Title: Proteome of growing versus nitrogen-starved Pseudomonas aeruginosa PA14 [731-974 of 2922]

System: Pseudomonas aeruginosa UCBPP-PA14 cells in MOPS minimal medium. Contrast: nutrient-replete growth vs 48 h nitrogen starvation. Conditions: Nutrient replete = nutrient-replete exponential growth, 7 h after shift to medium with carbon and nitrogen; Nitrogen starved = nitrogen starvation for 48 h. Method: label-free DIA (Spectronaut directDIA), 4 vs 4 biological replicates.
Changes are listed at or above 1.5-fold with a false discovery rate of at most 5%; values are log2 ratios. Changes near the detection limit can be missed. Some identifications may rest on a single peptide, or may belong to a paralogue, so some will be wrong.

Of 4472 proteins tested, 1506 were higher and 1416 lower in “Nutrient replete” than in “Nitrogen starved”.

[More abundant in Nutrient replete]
PA14_33840 – Putative transcriptional regulator [A0A0H2ZA62] | +2.7, 4/4 agree
PA14_60350 – Peptidyl-prolyl cis-trans isomerase [A0A0H2ZH57] | +2.7, 4/4 agree
gpo – Glutathione peroxidase [A0A0H2ZBG7] | +2.7, 4/4 agree
leuA – 2-isopropylmalate synthase [A0A0H2ZF63] | +2.7, 4/4 agree
PA14_00510 – Putative hemagglutinin [A0A0H2ZK44] | +2.7, 4/4 agree
aroF-1 – Phospho-2-dehydro-3-deoxyheptonate aldolase [A0A0H2Z9V4] | +2.7, 4/4 agree
fis – DNA-binding protein Fis [A0A0H2ZIA5] | +2.7, 4/4 agree
PA14_50590 – Probable heat shock protein (Hsp90 family) [A0A0H2Z6Q5] | +2.7, 4/4 agree
ybcI – Putative membrane-bound metal-dependent hydrolase [A0A0H2ZIE5] | +2.7, 4/4 agree
gph – Phosphoglycolate phosphatase [A0A0H2ZKK7] | +2.7, 4/4 agree
PA14_65920 – Putative extracellular solute-binding protein [A0A0H2ZIB0] | +2.7, 4/4 agree
PA14_05580 – Nucleotide-diphospho-sugar transferase [A0A0H2ZL45] | +2.7, 4/4 agree
PA14_03730 – Putative fatty acid desaturase [A0A0H2ZKS5] | +2.7, 4/4 agree
PA14_16620 – Putative phophatase [A0A0H2ZDQ7] | +2.7, 4/4 agree
PA14_73090 – Putative beta-lactamase [A0A0H2ZJQ5] | +2.7, 4/4 agree
PA14_21720 – Putative transcriptional regulator, AraC family [A0A0H2ZE00] | +2.7, 4/4 agree
trmD – tRNA (guanine-N(1)-)-methyltransferase [Q02RL6] | +2.6, 4/4 agree
PA14_05120 – YggU family protein [A0A0H2ZL83] | +2.6, 4/4 agree
PA14_61960 – Uncharacterized protein [A0A0H2ZHP0] | +2.6, 4/4 agree
PA14_30710 – Putative activator of osmoprotectant transporter [A0A0H2ZC37] | +2.6, 4/4 agree
htpG – Chaperone protein HtpG [A0A0H2Z9D9] | +2.6, 4/4 agree
rep – ATP-dependent DNA helicase Rep [A0A0H2ZJC9] | +2.6, 4/4 agree
PA14_10210 – Putative oxidoreductase [A0A0H2ZG87] | +2.6, 4/4 agree
PA14_23420 – Putative zinc-binding dehydrogenase [A0A0H2ZDI1] | +2.6, 4/4 agree
lys – Putative lytic enzyme [A0A0H2ZLP8] | +2.6, 4/4 agree
PA14_01540 – Lipoprotein [A0A0H2ZJ69] | +2.6, 4/4 agree
aph – Aminoglycoside 3'-phosphotransferase [A0A0H2ZEU7] | +2.6, 4/4 agree
PA14_03190 – DUF2875 domain-containing protein [A0A0H2ZJP5] | +2.6, 4/4 agree
PA14_24830 – Putative glutathione S-transferase [A0A0H2ZBY2] | +2.6, 4/4 agree
fklB – Peptidyl-prolyl cis-trans isomerase [A0A0H2ZHE1] | +2.6, 4/4 agree
nirE – Uroporphyrinogen-III C-methyltransferase [A0A0H2ZL42] | +2.6, 4/4 agree
PA14_38750 – Putative iron-containing alcohol dehydrogenase [A0A0H2ZAD0] | +2.6, 4/4 agree
aroP1 – Aromatic amino acid transport protein AroP1 [A0A0H2ZD85] | +2.6, 4/4 agree
hpaA – 4-hydroxyphenylacetate 3-monooxygenase large chain [A0A0H2ZES4] | +2.6, 4/4 agree
PA14_60030 – Uncharacterized protein [A0A0H2ZHI7] | +2.6, 4/4 agree
PA14_20520 – Teneurin-like YD-shell domain-containing protein [A0A0H2ZE63] | +2.5, 4/4 agree
PA14_32930 – Secreted protein [A0A0H2ZAC2] | +2.5, 4/4 agree
PA14_46630 – Putative phenazine biosynthesis protein [A0A0H2Z8U9] | +2.5, 4/4 agree
fpvB – Type I ferripyoverdine receptor, FpvB [A0A0H2ZFZ5] | +2.5, 4/4 agree
PA14_44570 – Putative short-chain dehydrogenase [A0A0H2Z987] | +2.5, 4/4 agree
PA14_05400 – Probable methylesterase [A0A0H2ZKW7] | +2.5, 4/4 agree
PA14_59550 – Uncharacterized protein [A0A0H2ZHE4] | +2.5, 4/4 agree
gap2 – Glyceraldehyde-3-phosphate dehydrogenase-like protein [Q02PG5] | +2.5, 4/4 agree
PA14_46660 – Putative sigma-70 factor, ECF subfamily [A0A0H2Z8M0] | +2.5, 4/4 agree
cysD – Sulfate adenylyltransferase subunit 2 [Q02GZ8] | +2.5, 4/4 agree
dut – Deoxyuridine 5'-triphosphate nucleotidohydrolase [Q02E41] | +2.5, 4/4 agree
piuA – Putative outer membrane ferric siderophore receptor [A0A0H2ZGX7] | +2.5, 4/4 agree
pscJ – Lipoprotein [A0A0H2Z9P8] | +2.5, 4/4 agree
PA14_46650 – Putative transmembrane sensor [A0A0H2Z8R7] | +2.5, 4/4 agree
yaeL – Zinc metalloprotease [A0A0H2ZDI4] | +2.5, 4/4 agree
PA14_57640 – Tetratricopeptide repeat protein [A0A0H2ZGI2] | +2.5, 4/4 agree
PA14_00700 – DSBA domain-containing protein [A0A0H2ZJP1] | +2.5, 4/4 agree
PA14_57240 – Putative peptidase [A0A0H2ZGG3] | +2.5, 4/4 agree
nirQ – Regulatory protein NirQ [A0A0H2ZL51] | +2.5, 4/4 agree
PA14_43180 – Putative short-chain dehydrogenase [A0A0H2Z924] | +2.5, 4/4 agree
PA14_36050 – Probable NAD-dependent aldehyde dehydrogenase [A0A0H2ZAX5] | +2.5, 4/4 agree
rpsA – 30S ribosomal protein S1 [A0A0H2ZDD5] | +2.5, 4/4 agree
glpE – Thiosulfate sulfurtransferase GlpE [Q02TH4] | +2.5, 4/4 agree
PA14_58840 – DUF1780 domain-containing protein [A0A0H2ZFX9] | +2.5, 4/4 agree
secB – Protein-export protein SecB [Q02EN8] | +2.4, 4/4 agree
fpr – Ferredoxin--NADP reductase [A0A0H2ZE93] | +2.4, 4/4 agree
fumA – Fumarate hydratase class I [A0A0H2ZFE6] | +2.4, 4/4 agree
PA14_10020 – GGACT domain-containing protein [A0A0H2ZG99] | +2.4, 4/4 agree
PA14_05480 – Putative monoamine oxidase [A0A0H2ZKJ4] | +2.4, 4/4 agree
rplX – Large ribosomal subunit protein uL24 [Q02T69] | +2.4, 4/4 agree
PA14_00420 – Putative histidine phosphotransfer domain [A0A0H2ZJV3] | +2.4, 4/4 agree
PA14_56680 – Ferrous iron transport protein B [A0A0H2ZFH1] | +2.4, 4/4 agree
PA14_08240 – Putative tail length determination protein [A0A0H2ZLX0] | +2.4, 4/4 agree
recA – Protein RecA [Q02R89] | +2.4, 4/4 agree
PA14_45830 – Putative flagellar hook-length control protein FliK [A0A0H2Z7N9] | +2.4, 4/4 agree
PA14_10380 – Uncharacterized protein [A0A0H2ZFV7] | +2.4, 3/3 agree
PA14_12330 – PhoH family protein [A0A0H2ZEJ1] | +2.4, 4/4 agree
rpmE – Large ribosomal subunit protein bL31 [Q02EW8] | +2.4, 4/4 agree
dctA2 – C4-dicarboxylate transport protein 2 [Q02J03] | +2.4, 4/4 agree
PA14_28260 – Uncharacterized protein [A0A0H2ZCB7] | +2.4, 4/4 agree
PA14_25620 – 23S rRNA accumulation protein YceD [A0A0H2ZCW3] | +2.4, 4/4 agree
PA14_23170 – Formimidoylglutamase [Q02PY1] | +2.4, 4/4 agree
pbpG – D-alanyl-D-alanine-endopeptidase [A0A0H2Z7J3] | +2.4, 4/4 agree
cobM – Precorrin-3 methylase [A0A0H2ZD41] | +2.4, 4/4 agree
hpcB – Homoprotocatechuate 2,3-dioxygenase [A0A0H2ZEV0] | +2.4, 4/4 agree
pckA – Phosphoenolpyruvate carboxykinase (ATP) [Q02EH2] | +2.3, 4/4 agree
mucC – Positive regulator for alginate biosynthesis MucC [A0A0H2Z6M0] | +2.3, 3/3 agree
fimL – Pilin biosynthetic protein [A0A0H2ZA14] | +2.3, 4/4 agree
mutS – DNA mismatch repair protein MutS [Q02R92] | +2.3, 4/4 agree
ychF – Ribosome-binding ATPase YchF [A0A0H2ZHQ7] | +2.3, 4/4 agree
PA14_15560 – Uncharacterized protein [A0A0H2ZF36] | +2.3, 3/3 agree
PA14_05110 – Dynamin_N domain-containing protein [A0A0H2ZKU7] | +2.3, 4/4 agree
pyoS3A – Pyocin killing protein [A0A0H2Z852] | +2.3, 4/4 agree
mexC – Multidrug efflux RND membrane fusion protein [A0A0H2ZHG8] | +2.3, 4/4 agree
yhiN – Putative periplasmic protein [A0A0H2ZKU8] | +2.3, 4/4 agree
PA14_29690 – Patatin-like phospholipase family protein [A0A0H2ZAZ9] | +2.3, 4/4 agree
clpS – ATP-dependent Clp protease adapter protein ClpS [Q02NB3] | +2.3, 4/4 agree
rplQ – Large ribosomal subunit protein bL17 [Q02T54] | +2.3, 4/4 agree
PA14_28000 – Lipoprotein [A0A0H2ZBD4] | +2.3, 4/4 agree
PA14_02730 – Putative dihydrodipicolinate synthetase [A0A0H2ZK20] | +2.3, 4/4 agree
hitA – Ferric iron-binding periplasmic protein HitA [A0A0H2ZHY9] | +2.3, 4/4 agree
pcoB – Copper resistance protein B [A0A0H2ZAK5] | +2.3, 4/4 agree
cobN – Cobalamin biosynthetic protein CobN [A0A0H2ZD16] | +2.3, 4/4 agree
arnB – UDP-4-amino-4-deoxy-L-arabinose--oxoglutarate aminotransferase [Q02R23] | +2.3, 4/4 agree
rpoH – RNA polymerase sigma factor RpoH [A0A0H2ZK26] | +2.3, 4/4 agree
fnr-2 – Ferredoxin--NADP reductase [A0A0H2ZHI1] | +2.3, 4/4 agree
pauA – Pimeloyl-CoA synthetase [A0A0H2Z6H6] | +2.3, 4/4 agree
PA14_54760 – DUF2157 domain-containing protein [A0A0H2Z6Q6] | +2.3, 4/4 agree
PA14_57490 – UPF0102 protein PA14_57490 [Q02H16] | +2.3, 4/4 agree
PA14_16190 – AAA family ATPase [A0A0H2ZEZ3] | +2.3, 4/4 agree
PA14_70290 – Putative transcriptional regulator [A0A0H2ZJD2] | +2.3, 4/4 agree
PA14_71750 – Putative transcriptional regulator, LysR family [A0A0H2ZJE0] | +2.3, 4/4 agree
PA14_48800 – Putative lipoprotein [A0A0H2Z724] | +2.3, 4/4 agree
PA14_46600 – Putative dehydrogenase/reductase [A0A0H2Z8S2] | +2.2, 4/4 agree
aprA – Alkaline metalloproteinase [A0A0H2Z759] | +2.2, 4/4 agree
PA14_48200 – Putative enoyl-CoA hydratase/isomerase [A0A0H2Z8E7] | +2.2, 4/4 agree
argF – Ornithine carbamoyltransferase [A0A0H2ZEJ6] | +2.2, 4/4 agree
zapE – Cell division protein ZapE [A0A0H2ZGZ2] | +2.2, 4/4 agree
PA14_51190 – Thiolase_C domain-containing protein [A0A0H2Z7V6] | +2.2, 4/4 agree
pvdS – Sigma factor PvdS [A0A0H2ZBH9] | +2.2, 4/4 agree
rplF – Large ribosomal subunit protein uL6 [Q02T65] | +2.2, 4/4 agree
lpxC – UDP-3-O-acyl-N-acetylglucosamine deacetylase [Q02H34] | +2.2, 4/4 agree
PA14_04530 – Secreted protein [A0A0H2ZKX5] | +2.2, 4/4 agree
algF – Alginate biosynthesis protein AlgF [A0A0H2ZEK6] | +2.2, 4/4 agree
PA14_28770 – Shedu protein SduA C-terminal domain-containing protein [A0A0H2ZCG9] | +2.2, 4/4 agree
PA14_35790 – Putative homospermidine synthase [A0A0H2ZB11] | +2.2, 4/4 agree
rpmF – Large ribosomal subunit protein bL32 [Q02PD3] | +2.2, 4/4 agree

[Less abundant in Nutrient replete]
ssuF – Putative molybdopterin-binding protein [A0A0H2ZD44] | -3.1, 4/4 agree
PA14_61190 – Putative hemolysin activation/secretion protein [A0A0H2ZHR0] | -3.1, 4/4 agree
pfpI – Protease PfpI [A0A0H2ZKF3] | -3.1, 4/4 agree
PA14_07660 – UPF0229 protein PA14_07660 [Q02TH6] | -3.1, 4/4 agree
PA14_20770 – STAS-domain containing protein PA14_20770 [Q02QI1] | -3.1, 4/4 agree
PA14_16370 – Putative membrane protein [A0A0H2ZEY1] | -3.1, 4/4 agree
PA14_43900 – Lipoprotein [A0A0H2Z8X4] | -3.1, 2/2 agree
hmgA – Homogentisate 1,2-dioxygenase [Q02LF6] | -3.1, 4/4 agree
PA14_19340 – Histidine kinase [A0A0H2ZEI4] | -3.1, 4/4 agree
sdaA – L-serine dehydratase [A0A0H2ZBL6] | -3.1, 4/4 agree
PA14_21120 – Secreted protein [A0A0H2ZDZ5] | -3.1, 4/4 agree
PA14_32630 – Probable cytochrome P450 [A0A0H2ZBM5] | -3.1, 4/4 agree
PA14_54830 – Putative transferase [A0A0H2Z6U7] | -3.1, 4/4 agree
fahA – Fumarylacetoacetase [A0A0H2ZA54] | -3.1, 4/4 agree
PA14_03790 – Putative sensory box/GGDEF domain protein [A0A0H2ZJT9] | -3.1, 4/4 agree
PA14_20960 – Putativ isomerase [A0A0H2ZE61] | -3.1, 4/4 agree
gcvP1 – Glycine dehydrogenase (decarboxylating) [A0A0H2ZJ29] | -3.1, 4/4 agree
PA14_38580 – Putative H+/gluconate symporter [A0A0H2ZAG3] | -3.1, 3/3 agree
coxG – Cytochrome c oxidase assembly protein CtaG [A0A0H2ZKB7] | -3.1, 4/4 agree
PA14_53790 – (S)-2-haloacid dehalogenase [A0A0H2Z6Q9] | -3.1, 4/4 agree
ntrC – DNA-binding transcriptional regulator NtrC [A0A0H2ZIK9] | -3.0, 4/4 agree
PA14_37770 – Putative hydrolase [A0A0H2ZAI3] | -3.0, 4/4 agree
PA14_34330 – Putative transmembrane protein [A0A0H2ZB97] | -3.0, 4/4 agree
PA14_46240 – Putative mechanosensitive ion channel family protein [A0A0H2Z8B8] | -3.0, 4/4 agree
ureG – Urease accessory protein UreG [Q02FC5] | -3.0, 4/4 agree
PA14_36500 – Putative cellulase [A0A0H2ZAS1] | -3.0, 4/4 agree
srpL – Putative sulfonate ABC transporter, periplasmic sulfonate-binding protein [A0A0H2ZBA5] | -3.0, 4/4 agree
PA14_28960 – 3-dmu-9_3-mt domain-containing protein [A0A0H2ZC65] | -3.0, 4/4 agree
PA14_46890 – Putative short-chain dehydrogenase [A0A0H2Z8P8] | -3.0, 4/4 agree
PA14_29575 – Transmembrane protein [A0A0H2ZM39] | -3.0, 4/4 agree
cirA – Putative TonB-dependent receptor [A0A0H2ZA72] | -3.0, 3/3 agree
phaC1 – Poly(3-hydroxyalkanoic acid) synthase 1 [A0A0H2ZIG5] | -3.0, 4/4 agree
PA14_24740 – Uncharacterized protein [A0A0H2ZDC1] | -3.0, 4/4 agree
PA14_24770 – DUF883 domain-containing protein [A0A0H2ZBY5] | -3.0, 4/4 agree
gltB – Putative binding protein component of ABC sugar transporter [A0A0H2ZDN1] | -3.0, 4/4 agree
PA14_29660 – Putative membraine protein [A0A0H2ZC93] | -3.0, 2/2 agree
gltG – Putative permease of ABC sugar transporter [A0A0H2ZDQ4] | -3.0, 3/3 agree
PA14_46150 – Putative hydrolase [A0A0H2Z7L5] | -3.0, 4/4 agree
sdaB – L-serine dehydratase [A0A0H2ZJ71] | -3.0, 4/4 agree
PA14_00470 – Dodecin flavoprotein [A0A0H2ZIY0] | -3.0, 4/4 agree
PA14_21510 – 3-isopropylmalate dehydratase [A0A0H2ZDN6] | -2.9, 4/4 agree
hutU – Urocanate hydratase [Q02ER6] | -2.9, 4/4 agree
PA14_24970 – Probable lipid kinase YegS-like [Q02PI7] | -2.9, 4/4 agree
PA14_70170 – Cupin_3 domain-containing protein [A0A0H2ZJC7] | -2.9, 4/4 agree
fusA2 – Elongation factor G [A0A0H2Z9A2] | -2.9, 4/4 agree
acoB – Acetoin catabolism protein AcoB [A0A0H2ZG31] | -2.9, 3/3 agree
PA14_06960 – Putative oxidoreductase [A0A0H2ZL65] | -2.9, 4/4 agree
arcD – Arginine/ornithine antiporter [A0A0H2ZIY9] | -2.9, 4/4 agree
PA14_06300 – Putative acetyltransferase, GNAT family [A0A0H2ZLA2] | -2.9, 4/4 agree
uspA – Putative universal stress protein [A0A0H2Z9V8] | -2.9, 4/4 agree
maiA – Maleylacetoacetate isomerase [A0A0H2ZAE2] | -2.9, 4/4 agree
gdhB – Glutamate dehydrogenase [A0A0H2ZM32] | -2.9, 4/4 agree
PA14_46720 – 3-dmu-9_3-mt domain-containing protein [A0A0H2Z8L5] | -2.9, 4/4 agree
PA14_65050 – Putative putative cysteine protease [A0A0H2ZIB6] | -2.9, 4/4 agree
yafH – Acyl-coenzyme A dehydrogenase [A0A0H2ZCS3] | -2.9, 4/4 agree
PA14_61350 – CPXCG motif-containing cysteine-rich protein [A0A0H2ZHI4] | -2.9, 2/2 agree
PA14_59840 – Uncharacterized protein [A0A0H2ZH89] | -2.9, 4/4 agree
PA14_66450 – DUF4442 domain-containing protein [A0A0H2ZIC0] | -2.9, 2/2 agree
PA14_41030 – SnoaL-like domain-containing protein [A0A0H2Z8Q2] | -2.9, 4/4 agree
opbA – Porin [A0A0H2Z9X9] | -2.9, 4/4 agree
algE – Alginate production outer membrane protein AlgE [A0A0H2ZEK1] | -2.9, 4/4 agree
algR – Alginate biosynthesis regulatory protein AlgR [A0A0H2ZI20] | -2.9, 4/4 agree
yfdC – Putative transporter, formate/nitrite transporter family [A0A0H2ZCP0] | -2.8, 4/4 agree
PA14_04300 – DUF1508 domain-containing protein [A0A0H2ZKQ5] | -2.8, 4/4 agree
PA14_61000 – CopD domain-containing protein [A0A0H2ZHG5] | -2.8, 3/3 agree
PA14_55200 – Probable amidase [A0A0H2Z755] | -2.8, 4/4 agree
PA14_05020 – Uncharacterized protein [A0A0H2ZL11] | -2.8, 4/4 agree
PA14_25040 – Universal stress protein [A0A0H2ZD86] | -2.8, 4/4 agree
PA14_45430 – Putative short-chain dehydrogenase [A0A0H2Z8H7] | -2.8, 4/4 agree
PA14_64930 – Putative ADP-ribose pyrophosphatase [A0A0H2ZI60] | -2.8, 4/4 agree
PA14_15120 – Putative membrane or periplasmic protein [A0A0H2ZEY0] | -2.8, 4/4 agree
PA14_56520 – Amidase [A0A0H2ZGI4] | -2.8, 4/4 agree
PA14_54810 – YkuD domain-containing protein [A0A0H2Z6J6] | -2.8, 4/4 agree
PA14_10770 – Histidine kinase [A0A0H2ZG06] | -2.8, 4/4 agree
PA14_26980 – Oxidoreductase molybdopterin-binding domain-containing protein [A0A0H2ZCV4] | -2.8, 4/4 agree
PA14_22770 – Translation initiation factor 2 (IF-2, GTPase) [A0A0H2ZDF5] | -2.8, 4/4 agree
PA14_08420 – Putative HIT family protein [A0A0H2ZKP0] | -2.8, 4/4 agree
PA14_63320 – DUF4136 domain-containing protein [A0A0H2ZHR4] | -2.8, 4/4 agree
PA14_21010 – Putative FAD-dependent monooxygenase [A0A0H2ZE06] | -2.8, 4/4 agree
PA14_16260 – Putative oxidoreductase, FAD/FMN-binding [A0A0H2ZEZ4] | -2.8, 4/4 agree
srpM – Putative sulfonate ABC transporter, permease protein [A0A0H2ZB96] | -2.8, 3/3 agree
prpD – 2-methylcitrate dehydratase [A0A0H2Z5Z3] | -2.8, 4/4 agree
PA14_38050 – Uncharacterized protein [A0A0H2ZAG8] | -2.8, 4/4 agree
PA14_30820 – Putative methyl-accepting chemotaxis transducer [A0A0H2ZBX1] | -2.8, 4/4 agree
PA14_53000 – Putative pterin-4-alpha-carbinolamine dehydratase [Q02I31] | -2.7, 4/4 agree
bdhA – 3-hydroxybutyrate dehydrogenase [A0A0H2ZA47] | -2.7, 4/4 agree
phaD – Poly(3-hydroxyalkanoic acid) depolymerase [A0A0H2ZHH5] | -2.7, 4/4 agree
PA14_63340 – Putative lipoprotein [A0A0H2ZHZ2] | -2.7, 4/4 agree
PA14_67370 – Putative ABC-type phosphate/phosphonate transport system, periplasmic component [A0A0H2ZIT6] | -2.7, 4/4 agree
PA14_26990 – Terminase [A0A0H2ZCV8] | -2.7, 4/4 agree
glcE – Glycolate oxidase subunit GlcE [A0A0H2ZIA2] | -2.7, 4/4 agree
trbG – TrbG-like protein [A0A0H2ZC28] | -2.7, 4/4 agree
cupB6 – Fimbrial protein cupB6 [A0A0H2ZER4] | -2.7, 4/4 agree
PA14_40200 – Putative exported oxidoreductase [A0A0H2ZA35] | -2.7, 4/4 agree
livF – High-affinity branched-chain amino acid transport ATP-binding protein [A0A0H2ZIF2] | -2.7, 4/4 agree
coIII – Cytochrome aa3 subunit 3 [A0A0H2ZJT6] | -2.7, 4/4 agree
PA14_32950 – Amidohydro_3 domain-containing protein [A0A0H2ZBL3] | -2.7, 4/4 agree
acnA – Aconitate hydratase [A0A0H2Z808] | -2.7, 4/4 agree
PA14_53750 – Aminotran_5 domain-containing protein [A0A0H2Z737] | -2.7, 4/4 agree
ycaC – Putative hydrolase [A0A0H2Z8F2] | -2.7, 4/4 agree
ordL – Putative oxidoreductase [A0A0H2ZCL9] | -2.7, 4/4 agree
fabH – Beta-ketoacyl-[acyl-carrier-protein] synthase III [Q02QG7] | -2.7, 4/4 agree
PA14_01730 – PPK2 domain-containing protein [A0A0H2ZKF2] | -2.7, 4/4 agree
PA14_66460 – Putative universal stress protein [A0A0H2ZIN6] | -2.7, 4/4 agree
yhdW – Putative amino-acid ABC transporter binding protei [A0A0H2ZF38] | -2.7, 4/4 agree
yqjE – Putative membrane protein [A0A0H2ZD19] | -2.7, 4/4 agree
pqqD – PqqA binding protein [Q02LD5] | -2.7, 4/4 agree
PA14_20780 – Putative sensor histidine kinase/response regulator [A0A0H2ZE43] | -2.7, 4/4 agree
PA14_29150 – CENP-V/GFA domain-containing protein [A0A0H2ZCF9] | -2.7, 4/4 agree
PA14_37530 – Putative hydrolase [A0A0H2ZAG5] | -2.7, 4/4 agree
glyA1 – Serine hydroxymethyltransferase [A0A0H2ZIF8] | -2.7, 4/4 agree
gapB – Putative glyceraldehyde-3-phosphate dehydrogenase [A0A0H2ZBA0] | -2.6, 4/4 agree
PA14_36420 – Histidine kinase [A0A0H2ZAU7] | -2.6, 4/4 agree
katA – Catalase [A0A0H2ZGK4] | -2.6, 4/4 agree
nfeD – Putative membrane-bound protease [A0A0H2ZK87] | -2.6, 4/4 agree
PA14_43760 – PBPb domain-containing protein [A0A0H2Z843] | -2.6, 4/4 agree
bfrB – Bacterioferritin [A0A0H2ZEH2] | -2.6, 4/4 agree
PA14_10130 – Putative short-chain dehydrogenase [A0A0H2ZG49] | -2.6, 4/4 agree
ywnB – NAD(P)-bd_dom domain-containing protein [A0A0H2Z791] | -2.6, 4/4 agree
trkH – Trk system potassium uptake protein [A0A0H2ZDM2] | -2.6, 4/4 agree
PA14_26350 – Putative metallo-beta-lactamase family protein [A0A0H2ZBP2] | -2.6, 4/4 agree
PA14_46830 – YCII domain-containing protein [A0A0H2Z8Q4] | -2.6, 4/4 agree